**Rattus norvegicus Erg (ETS transcription factor ERG)**

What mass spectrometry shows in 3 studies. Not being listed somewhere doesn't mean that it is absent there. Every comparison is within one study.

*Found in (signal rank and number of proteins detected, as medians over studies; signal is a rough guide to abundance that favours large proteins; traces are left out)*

glomerulus  #2800 of 6200 (1 study)
heart  #3900 of 6500 (2 studies, 3400 to 4500)

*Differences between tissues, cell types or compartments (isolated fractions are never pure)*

tubules vs glomeruli, after ex vivo perifusion [Rattus norvegicus]: 5× lower (n=3)